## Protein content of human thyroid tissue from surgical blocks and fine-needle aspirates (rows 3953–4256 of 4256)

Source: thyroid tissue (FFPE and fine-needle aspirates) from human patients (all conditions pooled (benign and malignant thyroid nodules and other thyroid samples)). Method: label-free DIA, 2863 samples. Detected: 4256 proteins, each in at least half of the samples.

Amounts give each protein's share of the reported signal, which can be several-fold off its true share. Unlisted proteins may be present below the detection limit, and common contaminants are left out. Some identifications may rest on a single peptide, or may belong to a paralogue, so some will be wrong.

rank,gene,name,share (ppm),found in
3953,METTL3,N(6)-adenosine-methyltransferase catalytic subunit METTL3,6.7,1695/2863
3954,MRPS5,Small ribosomal subunit protein uS5m,6.7,1642/2863
3955,ATRX,Transcriptional regulator ATRX,6.7,1952/2863
3956,EHHADH,Peroxisomal bifunctional enzyme,6.6,1934/2863
3957,HEATR1,HEAT repeat-containing protein 1,6.6,1741/2863
3958,ZCCHC8,Zinc finger CCHC domain-containing protein 8,6.6,1813/2863
3959,CYB5R2,NADH-cytochrome b5 reductase 2,6.6,1663/2863
3960,ADI1,Acireductone dioxygenase,6.6,1851/2863
3961,TMBIM6,Bax inhibitor 1,6.6,2417/2863
3962,UBR1,E3 ubiquitin-protein ligase UBR1,6.6,1783/2863
3963,GPRC5C,G-protein coupled receptor family C group 5 member C,6.5,1495/2863
3964,OAF,Out at first protein homolog,6.5,1464/2863
3965,GRWD1,Glutamate-rich WD repeat-containing protein 1,6.5,1724/2863
3966,SULT1C2,Sulfotransferase 1C2,6.5,1642/2863
3967,GGT7,Glutathione hydrolase 7,6.5,2359/2863
3968,GUCY1A1,Guanylate cyclase soluble subunit alpha-1,6.5,1873/2863
3969,FCGBP,IgGFc-binding protein,6.5,1517/2863
3970,BTN3A3,Butyrophilin subfamily 3 member A3,6.5,1579/2863
3971,GATAD2A,Transcriptional repressor p66-alpha,6.5,1718/2863
3972,PPWD1,Peptidylprolyl isomerase domain and WD repeat-containing protein 1,6.5,1568/2863
3973,CENPV,Centromere protein V,6.5,1904/2863
3974,CARMIL1,F-actin-uncapping protein LRRC16A,6.5,1882/2863
3975,IFT27,Intraflagellar transport protein 27 homolog,6.4,1879/2863
3976,SLC4A1AP,Kanadaptin,6.4,1920/2863
3977,PTP4A2,Protein tyrosine phosphatase type IVA 2,6.4,1534/2863
3978,RABGAP1L,Rab GTPase-activating protein 1-like,6.4,1733/2863
3979,ARHGAP6,Rho GTPase-activating protein 6,6.4,1548/2863
3980,POGLUT3,Protein O-glucosyltransferase 3,6.4,1879/2863
3981,UBAC2,Ubiquitin-associated domain-containing protein 2,6.4,1507/2863
3982,IWS1,Protein IWS1 homolog,6.4,1474/2863
3983,DTX3L,E3 ubiquitin-protein ligase DTX3L,6.3,1691/2863
3984,RPTOR,Regulatory-associated protein of mTOR,6.3,1677/2863
3985,FXN,"Frataxin, mitochondrial",6.3,1664/2863
3986,TMPPE,Transmembrane protein with metallophosphoesterase domain,6.3,1750/2863
3987,HOOK2,Protein Hook homolog 2,6.3,1619/2863
3988,VPS37C,Vacuolar protein sorting-associated protein 37C,6.3,1658/2863
3989,PLEKHA5,Pleckstrin homology domain-containing family A member 5,6.3,1606/2863
3990,IKBKB,Inhibitor of nuclear factor kappa-B kinase subunit beta,6.3,1976/2863
3991,ZC3H18,Zinc finger CCCH domain-containing protein 18,6.2,1595/2863
3992,KIAA1671,Uncharacterized protein KIAA1671,6.2,1510/2863
3993,HMBS,Porphobilinogen deaminase,6.2,1589/2863
3994,SMPD4,Sphingomyelin phosphodiesterase 4,6.2,1657/2863
3995,PELO,Protein pelota homolog,6.2,2020/2863
3996,CAMK1D,Calcium/calmodulin-dependent protein kinase type 1D,6.2,1750/2863
3997,ZW10,Centromere/kinetochore protein zw10 homolog,6.2,2059/2863
3998,KIAA1191,Putative monooxygenase p33MONOX,6.1,1759/2863
3999,FHIP2A,FHF complex subunit HOOK interacting protein 2A,6.1,1658/2863
4000,YIPF6,Protein YIPF6,6.1,1580/2863
4001,VAV2,Guanine nucleotide exchange factor VAV2,6.1,1756/2863
4002,NELFCD,Negative elongation factor C/D,6.1,1622/2863
4003,IDI1,Isopentenyl-diphosphate Delta-isomerase 1,6.1,1499/2863
4004,EXOSC8,Exosome complex component RRP43,6.1,1725/2863
4005,CAP2,Adenylyl cyclase-associated protein 2,6.1,1448/2863
4006,NBEA,Neurobeachin,6.1,1434/2863
4007,IFITM3,Interferon-induced transmembrane protein 3,6.1,2178/2863
4008,TRIP12,E3 ubiquitin-protein ligase TRIP12,6.1,1800/2863
4009,STX18,Syntaxin-18,6.1,1926/2863
4010,TSR1,Pre-rRNA-processing protein TSR1 homolog,6.1,1808/2863
4011,FMNL2,Formin-like protein 2,6.1,1670/2863
4012,CASP8,Caspase-8,6,1613/2863
4013,ARB2A,Cotranscriptional regulator ARB2A,6,1981/2863
4014,BAD,Bcl2-associated agonist of cell death,6,1435/2863
4015,PLCG1,"1-phosphatidylinositol 4,5-bisphosphate phosphodiesterase gamma-1",6,1436/2863
4016,OS9,Protein OS-9,6,1516/2863
4017,NCOR2,Nuclear receptor corepressor 2,6,1476/2863
4018,RENBP,N-acylglucosamine 2-epimerase,6,1538/2863
4019,POGZ,Pogo transposable element with ZNF domain,6,1755/2863
4020,PTX3,Pentraxin-related protein PTX3,5.9,1744/2863
4021,NUP188,Nucleoporin NUP188,5.9,1705/2863
4022,MIEF1,Mitochondrial ribosome and complex I assembly factor AltMIEF1,5.9,1504/2863
4023,SSBP4,Single-stranded DNA-binding protein 4,5.9,1536/2863
4024,LIPA,Lysosomal acid lipase/cholesteryl ester hydrolase,5.9,1636/2863
4025,RCOR3,REST corepressor 3,5.9,1559/2863
4026,NDUFB7,NADH dehydrogenase [ubiquinone] 1 beta subcomplex subunit 7,5.9,1537/2863
4027,OGFOD3,2-oxoglutarate and iron-dependent oxygenase domain-containing protein 3,5.9,1614/2863
4028,TTC9C,Tetratricopeptide repeat protein 9C,5.9,1540/2863
4029,CHAMP1,Chromosome alignment-maintaining phosphoprotein 1,5.9,1952/2863
4030,NDUFAF4,NADH dehydrogenase [ubiquinone] 1 alpha subcomplex assembly factor 4,5.9,1518/2863
4031,POLR1D,DNA-directed RNA polymerases I and III subunit RPAC2,5.9,1514/2863
4032,SNX33,Sorting nexin-33,5.9,1875/2863
4033,DEGS1,Sphingolipid delta(4)-desaturase DES1,5.9,1483/2863
4034,TAOK1,Serine/threonine-protein kinase TAO1,5.9,2096/2863
4035,MAP3K20,Mitogen-activated protein kinase kinase kinase 20,5.9,2346/2863
4036,INTS1,Integrator complex subunit 1,5.9,1483/2863
4037,ATXN3,Ataxin-3,5.8,1596/2863
4038,NEXN,Nexilin,5.8,1944/2863
4039,MMAA,"Methylmalonic aciduria type A protein, mitochondrial",5.8,1502/2863
4040,KIDINS220,Kinase D-interacting substrate of 220 kDa,5.8,1721/2863
4041,ANKRD28,Serine/threonine-protein phosphatase 6 regulatory ankyrin repeat subunit A,5.8,1993/2863
4042,NCF4,Neutrophil cytosol factor 4,5.8,1544/2863
4043,DOCK8,Dedicator of cytokinesis protein 8,5.8,1531/2863
4044,PPP1R8,Nuclear inhibitor of protein phosphatase 1,5.8,1637/2863
4045,LYRM2,LYR motif-containing protein 2,5.7,1458/2863
4046,DTNBP1,Dysbindin,5.7,1540/2863
4047,TRAPPC10,Trafficking protein particle complex subunit 10,5.7,1989/2863
4048,TRMT1,tRNA (guanine(26)-N(2))-dimethyltransferase,5.7,1714/2863
4049,SMARCC1,SWI/SNF complex subunit SMARCC1,5.7,1758/2863
4050,ATG5,Autophagy protein 5,5.7,1662/2863
4051,CENPC,Centromere protein C,5.7,1555/2863
4052,ITGA2B,Integrin alpha-IIb,5.7,1492/2863
4053,HLA-E,"HLA class I histocompatibility antigen, alpha chain E",5.7,1593/2863
4054,APLP2,Amyloid beta precursor like protein 2,5.7,1803/2863
4055,CWC27,Spliceosome-associated protein CWC27 homolog,5.6,1519/2863
4056,OSBPL11,Oxysterol-binding protein-related protein 11,5.6,2151/2863
4057,IQSEC1,IQ motif and SEC7 domain-containing protein 1,5.6,1710/2863
4058,CHUK,Inhibitor of nuclear factor kappa-B kinase subunit alpha,5.6,1517/2863
4059,SLC39A10,Zinc transporter ZIP10,5.6,2132/2863
4060,EARS2,"Nondiscriminating glutamyl-tRNA synthetase EARS2, mitochondrial",5.6,1808/2863
4061,ITPRID2,Protein ITPRID2,5.6,1566/2863
4062,PRRC2C,Protein PRRC2C,5.6,1479/2863
4063,NUP50,Nuclear pore complex protein Nup50,5.6,1484/2863
4064,DDB2,DNA damage-binding protein 2,5.6,1484/2863
4065,P3H4,Endoplasmic reticulum protein SC65,5.5,1647/2863
4066,EIF4E2,Eukaryotic translation initiation factor 4E type 2,5.5,1804/2863
4067,KBTBD11,Kelch repeat and BTB domain-containing protein 11,5.5,1521/2863
4068,VAV1,Proto-oncogene vav,5.4,1769/2863
4069,NCDN,Neurochondrin,5.4,1549/2863
4070,CD38,ADP-ribosyl cyclase/cyclic ADP-ribose hydrolase 1,5.4,1775/2863
4071,NUDT8,Mitochondrial coenzyme A diphosphatase NUDT8,5.4,1659/2863
4072,LUC7L,Putative RNA-binding protein Luc7-like 1,5.4,1521/2863
4073,NCBP3,Nuclear cap-binding protein subunit 3,5.4,1448/2863
4074,KDM3B,Lysine-specific demethylase 3B,5.4,2002/2863
4075,UCKL1,Uridine-cytidine kinase-like 1,5.4,1524/2863
4076,RIPK1,Receptor-interacting serine/threonine-protein kinase 1,5.4,1779/2863
4077,LRWD1,Leucine-rich repeat and WD repeat-containing protein 1,5.4,1849/2863
4078,NT5DC2,5'-nucleotidase domain-containing protein 2,5.4,2025/2863
4079,PPP2R5E,Serine/threonine-protein phosphatase 2A 56 kDa regulatory subunit epsilon isoform,5.4,1483/2863
4080,WDR3,WD repeat-containing protein 3,5.3,2135/2863
4081,SNX15,Sorting nexin-15,5.3,1866/2863
4082,TSC22D4,TSC22 domain family protein 4,5.3,1521/2863
4083,MFN1,Mitofusin-1,5.3,1759/2863
4084,GALNT3,Polypeptide N-acetylgalactosaminyltransferase 3,5.3,1654/2863
4085,MMRN1,Multimerin-1,5.2,1452/2863
4086,UTP18,U3 small nucleolar RNA-associated protein 18 homolog,5.2,1439/2863
4087,EMC3,ER membrane protein complex subunit 3,5.2,1816/2863
4088,FDX2,"Ferredoxin-2, mitochondrial",5.2,1693/2863
4089,AKAP8L,A-kinase anchor protein 8-like,5.2,1511/2863
4090,TFIP11,Tuftelin-interacting protein 11,5.2,1815/2863
4091,TBC1D2B,TBC1 domain family member 2B,5.1,1682/2863
4092,B4GALT7,"Beta-1,4-galactosyltransferase 7",5.1,2276/2863
4093,GGH,Gamma-glutamyl hydrolase,5.1,1817/2863
4094,TRIM38,E3 ubiquitin-protein ligase TRIM38,5.1,1709/2863
4095,STRIP1,Striatin-interacting protein 1,5.1,1557/2863
4096,PTPRK,Receptor-type tyrosine-protein phosphatase kappa,5.1,1888/2863
4097,GCC2,GRIP and coiled-coil domain-containing protein 2,5,1455/2863
4098,MFAP1,Microfibrillar-associated protein 1,5,1850/2863
4099,UXS1,UDP-glucuronic acid decarboxylase 1,5,1451/2863
4100,EHMT1,Histone-lysine N-methyltransferase EHMT1,5,1998/2863
4101,KIFBP,KIF-binding protein,5,1662/2863
4102,PEX19,Peroxisomal biogenesis factor 19,5,1558/2863
4103,NHLRC3,NHL repeat-containing protein 3,5,1598/2863
4104,SEPTIN1,Septin-1,5,1740/2863
4105,TTC19,"Tetratricopeptide repeat protein 19, mitochondrial",5,1468/2863
4106,TMEM201,Transmembrane protein 201,5,1469/2863
4107,DIP2A,Disco-interacting protein 2 homolog A,4.9,1673/2863
4108,NT5C3A,Cytosolic 5'-nucleotidase 3A,4.9,1455/2863
4109,PTRH1,Peptidyl-tRNA hydrolase,4.9,1520/2863
4110,UCK1,Uridine-cytidine kinase 1,4.9,1822/2863
4111,OPTN,Optineurin,4.9,1625/2863
4112,ETFRF1,Electron transfer flavoprotein regulatory factor 1,4.9,1566/2863
4113,DNAJB4,DnaJ homolog subfamily B member 4,4.9,1453/2863
4114,TIMM22,Mitochondrial import inner membrane translocase subunit Tim22,4.8,1544/2863
4115,STK38L,Serine/threonine-protein kinase 38-like,4.8,1848/2863
4116,RBM15B,Putative RNA-binding protein 15B,4.8,1532/2863
4117,PDE4DIP,Myomegalin,4.8,1524/2863
4118,DDX41,Probable ATP-dependent RNA helicase DDX41,4.8,1960/2863
4119,CEP170,Centrosomal protein of 170 kDa,4.8,1552/2863
4120,ARHGEF40,Rho guanine nucleotide exchange factor 40,4.8,2005/2863
4121,REPS1,RalBP1-associated Eps domain-containing protein 1,4.8,1604/2863
4122,RAVER1,Ribonucleoprotein PTB-binding 1,4.7,1618/2863
4123,ARHGAP35,Rho GTPase-activating protein 35,4.7,1843/2863
4124,SIDT2,SID1 transmembrane family member 2,4.7,1877/2863
4125,UBR5,E3 ubiquitin-protein ligase UBR5,4.7,2037/2863
4126,RCOR1,REST corepressor 1,4.7,2105/2863
4127,PUM2,Pumilio homolog 2,4.6,1650/2863
4128,MSRB2,"Methionine-R-sulfoxide reductase B2, mitochondrial",4.6,1457/2863
4129,SAP30BP,SAP30-binding protein,4.6,1704/2863
4130,CCN2,CCN family member 2,4.6,1438/2863
4131,PAPOLA,Poly(A) polymerase alpha,4.6,1485/2863
4132,GPKOW,G-patch domain and KOW motifs-containing protein,4.6,1448/2863
4133,BIRC6,Dual E2 ubiquitin-conjugating enzyme/E3 ubiquitin-protein ligase BIRC6,4.6,1668/2863
4134,TRMT6,tRNA (adenine(58)-N(1))-methyltransferase non-catalytic subunit TRM6,4.6,1468/2863
4135,RWDD4,RWD domain-containing protein 4,4.6,1698/2863
4136,CHORDC1,Cysteine and histidine-rich domain-containing protein 1,4.6,1469/2863
4137,RTL8C,Retrotransposon Gag-like protein 8C,4.6,1646/2863
4138,SIGIRR,Single Ig IL-1-related receptor,4.6,1687/2863
4139,PHC3,Polyhomeotic-like protein 3,4.6,1435/2863
4140,ITSN1,Intersectin-1,4.5,1463/2863
4141,RFC1,Replication factor C subunit 1,4.5,1734/2863
4142,ARL15,ADP-ribosylation factor-like protein 15,4.5,1438/2863
4143,RNASE4,Ribonuclease 4,4.5,1614/2863
4144,TMA16,Translation machinery-associated protein 16,4.5,1435/2863
4145,CBL,E3 ubiquitin-protein ligase CBL,4.5,1444/2863
4146,PIP4P1,"Type 1 phosphatidylinositol 4,5-bisphosphate 4-phosphatase",4.4,1571/2863
4147,GIMAP5,GTPase IMAP family member 5,4.4,1771/2863
4148,NOL6,Nucleolar protein 6,4.4,1644/2863
4149,FRYL,Protein furry homolog-like,4.4,1494/2863
4150,PITPNM1,Membrane-associated phosphatidylinositol transfer protein 1,4.3,1488/2863
4151,CRMP1,Dihydropyrimidinase-related protein 1,4.3,1547/2863
4152,UBE3C,Ubiquitin-protein ligase E3C,4.3,1537/2863
4153,ADIPOQ,Adiponectin,4.3,1503/2863
4154,MOB4,MOB-like protein phocein,4.3,1485/2863
4155,C1orf198,Uncharacterized protein C1orf198,4.3,1569/2863
4156,EXOC6B,Exocyst complex component 6B,4.3,1524/2863
4157,TRAPPC11,Trafficking protein particle complex subunit 11,4.3,1503/2863
4158,RABGEF1,Rab5 GDP/GTP exchange factor,4.3,1529/2863
4159,FARS2,"Phenylalanine--tRNA ligase, mitochondrial",4.3,1757/2863
4160,NT5DC1,5'-nucleotidase domain-containing protein 1,4.3,1537/2863
4161,VPS50,Syndetin,4.3,1870/2863
4162,MEF2D,Myocyte-specific enhancer factor 2D,4.3,1496/2863
4163,PHAX,Phosphorylated adapter RNA export protein,4.3,1439/2863
4164,NEO1,Neogenin,4.3,1432/2863
4165,THUMPD3,tRNA (guanine(6)-N(2))-methyltransferase THUMP3,4.3,1606/2863
4166,MAN2A2,Alpha-mannosidase 2x,4.3,1461/2863
4167,THOC7,THO complex subunit 7,4.3,1484/2863
4168,EXOG,"Nuclease EXOG, mitochondrial",4.2,1787/2863
4169,POLD2,DNA polymerase delta subunit 2,4.2,1471/2863
4170,PUS7,Pseudouridylate synthase 7 homolog,4.2,1546/2863
4171,STK11IP,Serine/threonine-protein kinase 11-interacting protein,4.2,1694/2863
4172,ANO6,Anoctamin-6,4.2,1576/2863
4173,ANO10,Anoctamin-10,4.2,1473/2863
4174,DPY19L3,Protein C-mannosyl-transferase DPY19L3,4.2,1446/2863
4175,INTS5,Integrator complex subunit 5,4.2,1911/2863
4176,ARHGEF5,Rho guanine nucleotide exchange factor 5,4.1,1552/2863
4177,PRKCI,Protein kinase C iota type,4.1,1472/2863
4178,RABGGTB,Geranylgeranyl transferase type-2 subunit beta,4.1,1809/2863
4179,ATG4C,Cysteine protease ATG4C,4.1,1996/2863
4180,CASTOR2,Cytosolic arginine sensor for mTORC1 subunit 2,4.1,2047/2863
4181,SPART,Spartin,4.1,1723/2863
4182,RFC3,Replication factor C subunit 3,4.1,1456/2863
4183,PXK,PX domain-containing protein kinase-like protein,4.1,1468/2863
4184,NCKIPSD,NCK-interacting protein with SH3 domain,4.1,1912/2863
4185,GGA1,ADP-ribosylation factor-binding protein GGA1,4.1,1472/2863
4186,NF2,Merlin,4.1,1447/2863
4187,FOCAD,Focadhesin,4,1698/2863
4188,NPC1,NPC intracellular cholesterol transporter 1,4,1525/2863
4189,GNE,Bifunctional UDP-N-acetylglucosamine 2-epimerase/N-acetylmannosamine kinase,4,1919/2863
4190,HSD17B7,3-keto-steroid reductase/17-beta-hydroxysteroid dehydrogenase 7,4,1538/2863
4191,BRAF,Serine/threonine-protein kinase B-raf,4,1535/2863
4192,CCDC80,Coiled-coil domain-containing protein 80,4,1551/2863
4193,TRMT1L,tRNA (guanine(27)-N(2))-dimethyltransferase,4,1829/2863
4194,ASCC1,Activating signal cointegrator 1 complex subunit 1,3.9,1896/2863
4195,PWP1,Periodic tryptophan protein 1 homolog,3.9,1834/2863
4196,CPEB4,Cytoplasmic polyadenylation element-binding protein 4,3.9,1674/2863
4197,GABARAPL2,Gamma-aminobutyric acid receptor-associated protein-like 2,3.8,1809/2863
4198,DIS3L2,DIS3-like exonuclease 2,3.8,1514/2863
4199,PHF14,PHD finger protein 14,3.8,1439/2863
4200,UTP20,Small subunit processome component 20 homolog,3.8,1784/2863
4201,PRKCA,Protein kinase C alpha type,3.7,1459/2863
4202,SZRD1,SUZ RNA-binding domain-containing,3.7,1614/2863
4203,ASAP2,"Arf-GAP with SH3 domain, ANK repeat and PH domain-containing protein 2",3.7,1435/2863
4204,CHD3,Chromodomain-helicase-DNA-binding protein 3,3.7,1543/2863
4205,RARRES2,Retinoic acid receptor responder protein 2,3.7,1961/2863
4206,NR2C2AP,Nuclear receptor 2C2-associated protein,3.6,1579/2863
4207,IRF6,Interferon regulatory factor 6,3.6,1507/2863
4208,PCNT,Pericentrin,3.6,1709/2863
4209,PHC2,Polyhomeotic-like protein 2,3.5,1849/2863
4210,FYN,Tyrosine-protein kinase Fyn,3.5,1446/2863
4211,EOGT,EGF domain-specific O-linked N-acetylglucosamine transferase,3.4,1697/2863
4212,CES2,Cocaine esterase,3.4,1518/2863
4213,BRD1,Bromodomain-containing protein 1,3.4,1744/2863
4214,BTAF1,TATA-binding protein-associated factor 172,3.4,1551/2863
4215,FES,Tyrosine-protein kinase Fes/Fps,3.3,1523/2863
4216,AFG2A,ATPase family gene 2 protein homolog A,3.3,1467/2863
4217,ABCC4,ATP-binding cassette sub-family C member 4,3.3,1510/2863
4218,MTA3,Metastasis-associated protein MTA3,3.3,1832/2863
4219,TXNDC9,Thioredoxin domain-containing protein 9,3.3,1993/2863
4220,DCAF5,DDB1- and CUL4-associated factor 5,3.2,1536/2863
4221,MTARC1,Mitochondrial amidoxime-reducing component 1,3.1,1662/2863
4222,RSF1,Remodeling and spacing factor 1,3.1,1593/2863
4223,TASOR,Protein TASOR,3,1522/2863
4224,FBXL20,F-box/LRR-repeat protein 20,3,1665/2863
4225,TBC1D8B,TBC1 domain family member 8B,3,1544/2863
4226,ACVR1,Activin receptor type-1,3,1537/2863
4227,SPECC1L,Cytospin-A,3,1516/2863
4228,BMS1,Ribosome biogenesis protein BMS1 homolog,3,1436/2863
4229,NOS3,Nitric oxide synthase 3,2.9,1648/2863
4230,TRAPPC8,Trafficking protein particle complex subunit 8,2.9,1611/2863
4231,ARIH1,E3 ubiquitin-protein ligase ARIH1,2.9,1985/2863
4232,UTP3,Something about silencing protein 10,2.9,1505/2863
4233,METTL13,eEF1A lysine and N-terminal methyltransferase,2.8,1583/2863
4234,HEATR5B,HEAT repeat-containing protein 5B,2.8,1925/2863
4235,ARID2,AT-rich interactive domain-containing protein 2,2.8,1736/2863
4236,CDC27,Cell division cycle protein 27 homolog,2.8,1575/2863
4237,MAU2,MAU2 chromatid cohesion factor homolog,2.8,1512/2863
4238,RMND5A,E3 ubiquitin-protein transferase RMND5A,2.8,2102/2863
4239,TEP1,Telomerase protein component 1,2.7,1660/2863
4240,ZSWIM8,Zinc finger SWIM domain-containing protein 8,2.7,1811/2863
4241,TEX2,Testis-expressed protein 2,2.6,1636/2863
4242,IFT140,Intraflagellar transport protein 140 homolog,2.6,1582/2863
4243,WDR7,WD repeat-containing protein 7,2.5,1563/2863
4244,MTA1,Metastasis-associated protein MTA1,2.5,1435/2863
4245,PHKA2,"Phosphorylase b kinase regulatory subunit alpha, liver isoform",2.4,1501/2863
4246,RARS2,"Probable arginine--tRNA ligase, mitochondrial",2.3,1432/2863
4247,VEZF1,Vascular endothelial zinc finger 1,2.3,1796/2863
4248,GAL3ST4,Galactose-3-O-sulfotransferase 4,2.3,1547/2863
4249,NOC4L,Nucleolar complex protein 4 homolog,2.2,1502/2863
4250,CDC16,Cell division cycle protein 16 homolog,2.2,1513/2863
4251,ARSB,Arylsulfatase B,2,1469/2863
4252,ASAP1,"Arf-GAP with SH3 domain, ANK repeat and PH domain-containing protein 1",1.7,1646/2863
4253,TERF2,Telomeric repeat-binding factor 2,1.6,1784/2863
4254,HPS6,BLOC-2 complex member HPS6,1.5,1548/2863
4255,CHD8,Chromodomain-helicase-DNA-binding protein 8,1.4,1510/2863
4256,SARM1,NAD(+) hydrolase SARM1,1.1,1433/2863